waaA 3-deoxy-D-manno-octulosonic acid transferase, Escherichia coli

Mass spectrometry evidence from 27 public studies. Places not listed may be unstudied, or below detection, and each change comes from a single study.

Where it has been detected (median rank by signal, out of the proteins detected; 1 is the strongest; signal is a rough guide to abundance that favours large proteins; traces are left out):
  cultured cells (Escherichia coli with Escherichia virus T7) — no. 1100 of 2700 (1 study)
  cultured cells — no. 1300 of 2300 (19 studies, middle half 1200 to 1400)
  biofilm — no. 1700 of 2400 (1 study)

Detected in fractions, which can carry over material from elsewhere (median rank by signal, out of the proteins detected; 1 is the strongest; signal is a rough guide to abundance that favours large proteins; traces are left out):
  cultured cells, membrane vesicles, gradient fraction 4 — no. 230 of 2000 (1 study)
  cultured cells, membrane vesicles, gradient fraction 3 — no. 220 of 1600 (1 study)
  cultured cells, membrane vesicles, gradient fraction 5 — no. 260 of 2000 (1 study)
  cultured cells, membrane vesicles, gradient fraction 2 — no. 180 of 760 (1 study)
  cultured cells, membrane vesicles, gradient fraction 6 — no. 330 of 2000 (1 study)
  cultured cells, Tris/SDS-soluble fraction — no. 190 of 650 (1 study)
  cultured cells, 20S particles — no. 270 of 1100 (1 study)
  cultured cells, membranes — no. 400 of 2000 (1 study)
  cultured cells, membrane vesicles, gradient fraction 7 — no. 430 of 2000 (1 study)
  cultured cells, membrane vesicles, gradient fraction 11 — no. 480 of 1900 (1 study)
  cultured cells, insoluble fraction — no. 600 of 2100 (1 study)

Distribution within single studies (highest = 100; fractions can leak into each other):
  fractions of cultured cells: membrane vesicles, gradient fraction 4 100, membrane vesicles, gradient fraction 3 93, membrane vesicles, gradient fraction 5 83, membrane vesicles, gradient fraction 6 61, down to membrane vesicles 29
  fractions of cultured cells: Tris/SDS-soluble fraction 100, Tris/Triton X-100-soluble fraction 4

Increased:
  Escherichia coli K-12 MG1655 cultures | 5x rnpA49 amplification vs rnpA49 parent, both at 40 C | 1.4-fold (n=2)

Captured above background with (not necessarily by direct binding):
  TALON pull-downs of membrane extracts from Escherichia coli BL21 cells overexpressing SecYEG | His-tagged SecYEG pull-down vs untagged SecYEG control, without cross-linking | 2.5-fold (n=4)
  anti-FLAG pull-downs of peptidisc-reconstituted membrane proteome from Escherichia coli K-12 cells | SecY-SPA pull-down vs control pull-down | quantified only in SecY bait (n=3)

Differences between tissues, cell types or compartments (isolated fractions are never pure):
  Escherichia coli K-12 MG1655 cells grown in LB to early stationary phase | Tris/SDS-soluble fraction vs Tris-soluble fraction | quantified only in SDS-soluble (n=3)